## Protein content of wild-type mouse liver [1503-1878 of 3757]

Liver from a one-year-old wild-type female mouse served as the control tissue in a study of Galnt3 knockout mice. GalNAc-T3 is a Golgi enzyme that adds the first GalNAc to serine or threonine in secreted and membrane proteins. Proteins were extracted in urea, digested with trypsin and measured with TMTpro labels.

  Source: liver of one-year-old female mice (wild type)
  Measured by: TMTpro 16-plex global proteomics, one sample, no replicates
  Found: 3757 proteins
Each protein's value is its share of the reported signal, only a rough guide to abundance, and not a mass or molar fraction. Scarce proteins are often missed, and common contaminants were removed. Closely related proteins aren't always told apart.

  Cnpy2	73 ppm
  Uqcr10	73 ppm
  Selenof	73 ppm
  Ogt	73 ppm
  Add3	73 ppm
  Dync1i2	73 ppm
  Acss3	73 ppm
  Dnajc11	73 ppm
  Nfu1	73 ppm
  Acot12	73 ppm
  Gcsh	73 ppm
  Tsfm	72 ppm
  Eefsec	72 ppm
  Gpx4	72 ppm
  Ppm1g	72 ppm
  Hacd3	72 ppm
  Umps	71 ppm
  Rock2	71 ppm
  Esyt2	71 ppm
  Tcof1	71 ppm
  Mybbp1a	71 ppm
  Thoc3	71 ppm
  Rras	71 ppm
  Anp32e	71 ppm
  Dst	71 ppm
  Ca8	71 ppm
  Fam162a	71 ppm
  Map2k2	70 ppm
  Rheb	70 ppm
  Ppp1ca	70 ppm
  Snrpd2	70 ppm
  Mtor	70 ppm
  Rbm39	70 ppm
  Txn2	70 ppm
  Dek	70 ppm
  Cope	70 ppm
  Bag6	70 ppm
  Flot1	70 ppm
  Dpp4	70 ppm
  Supt5h	70 ppm
  Rbp4	70 ppm
  Sarnp	70 ppm
  Rock1	69 ppm
  Stat1	69 ppm
  Ap1m1	69 ppm
  Rpl13a	69 ppm
  Cul2	69 ppm
  Armc1	69 ppm
  Mat2b	69 ppm
  Rhog	69 ppm
  Psme3	69 ppm
  Lsm7	69 ppm
  Mat2a	69 ppm
  Pepd	68 ppm
  Gck	68 ppm
  Snx9	68 ppm
  Ggt5	68 ppm
  Pex5	68 ppm
  Gnpda1	68 ppm
  H2-D1	67 ppm
  Ccdc90b	67 ppm
  Cpq	67 ppm
  Iscu	67 ppm
  Dnajb11	67 ppm
  Rbm14	67 ppm
  Hnrnpul1	67 ppm
  Lbr	67 ppm
  Ybx3	67 ppm
  Pdk1	67 ppm
  Ak4	67 ppm
  Cd2ap	67 ppm
  Osbpl8	67 ppm
  Tnks1bp1	67 ppm
  Gng12	67 ppm
  Nop56	67 ppm
  Tubb1	67 ppm
  Cnbp	66 ppm
  Palmd	66 ppm
  Gp1bb	66 ppm
  Pde2a	66 ppm
  Hdhd2	66 ppm
  Srsf6	66 ppm
  Plin1	66 ppm
  Bche	66 ppm
  Hip1r	66 ppm
  Sdf2l1	66 ppm
  Sec23ip	66 ppm
  Uba6	65 ppm
  Abcb8	65 ppm
  Erlin1	65 ppm
  Dag1	65 ppm
  Prkaa2	65 ppm
  Eml2	65 ppm
  Cstb	65 ppm
  Nherf2	65 ppm
  Lnpep	65 ppm
  Ankrd17	65 ppm
  Atp13a1	64 ppm
  Spag9	64 ppm
  Dnajb4	64 ppm
  Arrb1	64 ppm
  Nudt7	64 ppm
  Serpina3m	64 ppm
  Pds5b	64 ppm
  Luc7l2	64 ppm
  Snrpc	64 ppm
  Acp6	64 ppm
  Pck2	64 ppm
  Spg7	64 ppm
  H1-4	64 ppm
  Inhca	63 ppm
  Mtfr1l	63 ppm
  Atxn2	63 ppm
  Dguok	63 ppm
  Eif1	63 ppm
  Prpf19	63 ppm
  Cops6	63 ppm
  Ces1e	63 ppm
  Crkl	63 ppm
  Ndufb9	63 ppm
  Pitpnb	63 ppm
  Cobll1	63 ppm
  Gbp2	63 ppm
  P01637, Ig kappa chain V-V region T1	63 ppm
  Ssr4	63 ppm
  Hmga1	63 ppm
  Itga6	63 ppm
  Spcs3	62 ppm
  Fbl	62 ppm
  Apip	62 ppm
  Sod3	62 ppm
  Pmpcb	62 ppm
  Usp4	62 ppm
  Tsn	62 ppm
  Ankfy1	62 ppm
  Synj2bp	62 ppm
  Kif1a	62 ppm
  Endog	62 ppm
  Clpx	62 ppm
  Baiap2	61 ppm
  Edf1	61 ppm
  Atp1b3	61 ppm
  Ctss	61 ppm
  Atp2a3	61 ppm
  Rwdd1	61 ppm
  Prpsap2	61 ppm
  Nap1l1	61 ppm
  Pdcd6	61 ppm
  Dhtkd1	60 ppm
  Fubp1	60 ppm
  Mtpn	60 ppm
  Thumpd1	60 ppm
  Lamp1	60 ppm
  Gucy1a1	60 ppm
  Stt3b	60 ppm
  Arf6	60 ppm
  Wdr37	60 ppm
  Vtn	60 ppm
  Arl3	60 ppm
  Rpl34	60 ppm
  Glb1	60 ppm
  Txnrd2	60 ppm
  Col4a2	59 ppm
  Map2k4	59 ppm
  Ca5a	59 ppm
  Slc12a7	59 ppm
  Mvd	59 ppm
  Plvap	59 ppm
  Rpl36a	59 ppm
  Psmb8	59 ppm
  Bsdc1	59 ppm
  Mrc1	59 ppm
  Ndufa11	59 ppm
  Stat5a	59 ppm
  Mrpl37	59 ppm
  Smap2	58 ppm
  Drg1	58 ppm
  Rbmxl1	58 ppm
  Gns	58 ppm
  Cdh5	58 ppm
  Hook3	58 ppm
  Kyat1	58 ppm
  Purb	58 ppm
  Htra2	58 ppm
  Acox3	58 ppm
  A1cf	58 ppm
  Pfdn6	58 ppm
  Parp1	58 ppm
  Emilin1	58 ppm
  Pxn	58 ppm
  Gmpr2	58 ppm
  Ppp6c	58 ppm
  Hdac1	58 ppm
  Me3	58 ppm
  Grb2	58 ppm
  Ctsf	57 ppm
  Lyn	57 ppm
  Ptpn11	57 ppm
  Fdxr	57 ppm
  Czib	57 ppm
  Vps45	57 ppm
  Ttll12	57 ppm
  Copz1	57 ppm
  Mgll	57 ppm
  Rpl32	57 ppm
  Macrod1	57 ppm
  Ubxn1	57 ppm
  Slc12a2	57 ppm
  Rab8a	57 ppm
  Snap47	56 ppm
  Mia2	56 ppm
  Pex19	56 ppm
  Ssrp1	56 ppm
  Eif3k	56 ppm
  Syap1	56 ppm
  Hspa2	56 ppm
  Mix23	56 ppm
  Tmed4	56 ppm
  Snu13	56 ppm
  Rbp1	56 ppm
  Mcfd2	56 ppm
  Fxr1	56 ppm
  P06330, Ig heavy chain V region AC38 205.12	56 ppm
  FAM120A	56 ppm
  Ppcs	56 ppm
  Col6a6	56 ppm
  H1-0	56 ppm
  Gna11	56 ppm
  Rpl35	56 ppm
  Ddx19a	56 ppm
  Plxnb2	55 ppm
  Ppih	55 ppm
  Plcb3	55 ppm
  Dync1li2	55 ppm
  Chmp5	55 ppm
  U2surp	55 ppm
  Sae1	55 ppm
  Btf3l4	55 ppm
  Akap9	55 ppm
  Erh	55 ppm
  Sirt5	55 ppm
  Hmox2	54 ppm
  Arhgef1	54 ppm
  Pbdc1	54 ppm
  Npepl1	54 ppm
  Son	54 ppm
  Ddah2	54 ppm
  Erc1	54 ppm
  Uba5	54 ppm
  Sycn	53 ppm
  Rtn4ip1	53 ppm
  Rer1	53 ppm
  Acot1	53 ppm
  Hnrnpdl	53 ppm
  Cpa1	53 ppm
  Fkbp8	53 ppm
  Ppt1	53 ppm
  Flii	53 ppm
  Naa50	53 ppm
  Rexo2	53 ppm
  Sars2	53 ppm
  Sltm	53 ppm
  Stim1	53 ppm
  Txlnb	53 ppm
  Alg2	53 ppm
  Atg3	53 ppm
  Kif13a	53 ppm
  Ero1a	52 ppm
  Tbca	52 ppm
  Abcc3	52 ppm
  Nolc1	52 ppm
  Acsl4	52 ppm
  Pycard	52 ppm
  Chmp2a	52 ppm
  Tcea1	52 ppm
  Pecam1	52 ppm
  Nt5c	52 ppm
  Birc6	52 ppm
  Th	52 ppm
  Gne	52 ppm
  Trim25	52 ppm
  Golga2	52 ppm
  Arap1	52 ppm
  Sar1a	52 ppm
  Prph	52 ppm
  Srr	51 ppm
  Plcg1	51 ppm
  Slirp	51 ppm
  Q8VE95, UPF0598 protein C8orf82 homolog	51 ppm
  Niban1	51 ppm
  Arhgef7	51 ppm
  Rcn2	51 ppm
  Tfrc	51 ppm
  Eif3m	51 ppm
  Tns3	51 ppm
  Stbd1	51 ppm
  Pdcd4	51 ppm
  Mycbp	51 ppm
  Hexa	51 ppm
  Tbcb	51 ppm
  Bcl2l1	51 ppm
  Nisch	51 ppm
  Slc2a9	51 ppm
  Aspn	50 ppm
  Coq6	50 ppm
  Mcts1	50 ppm
  Coq7	50 ppm
  Gmppb	50 ppm
  Aip	50 ppm
  Cask	50 ppm
  Cyp4b1	50 ppm
  Phkb	50 ppm
  Scrn2	50 ppm
  Mrps30	50 ppm
  H2-Q10	50 ppm
  Tomm40	50 ppm
  Ndufaf4	50 ppm
  Snx27	50 ppm
  Slc27a1	50 ppm
  Nags	49 ppm
  Cpn2	49 ppm
  Cmpk2	49 ppm
  Rhot2	49 ppm
  Dusp3	49 ppm
  Ilf3	49 ppm
  Hdhd5	49 ppm
  Mtatp8	49 ppm
  Stk4	49 ppm
  Acyp1	49 ppm
  Cox17	49 ppm
  Hip1	49 ppm
  Dysf	49 ppm
  Col18a1	49 ppm
  Ube2d3	49 ppm
  Sepsecs	49 ppm
  Ampd2	49 ppm
  Xrn2	48 ppm
  Gmpr	48 ppm
  Stx5	48 ppm
  Chmp1b1	48 ppm
  Atg4b	48 ppm
  Csk	48 ppm
  Cbr3	48 ppm
  Sult1b1	48 ppm
  Gsk3b	48 ppm
  Ddx39a	48 ppm
  Ppp2r5e	48 ppm
  Lrrfip1	48 ppm
  Rab32	48 ppm
  Sccpdh	48 ppm
  Ipo4	48 ppm
  Chp1	48 ppm
  Eif5b	48 ppm
  Prpf40a	48 ppm
  Pnpo	48 ppm
  Pnpt1	47 ppm
  Serping1	47 ppm
  Ube2k	47 ppm
  Sult1c2	47 ppm
  Yme1l1	47 ppm
  Mrps28	47 ppm
  Abca6	47 ppm
  Naa15	47 ppm
  F13a1	47 ppm
  Agfg1	47 ppm
  Pex14	47 ppm
  Cyp39a1	47 ppm
  Exoc8	47 ppm
  Il16	47 ppm
  Ndufaf2	47 ppm
  Tgoln1	47 ppm
  Tm9sf3	47 ppm
  Mrpl39	46 ppm
  Afg1l	46 ppm
  Hgs	46 ppm
  Lims1	46 ppm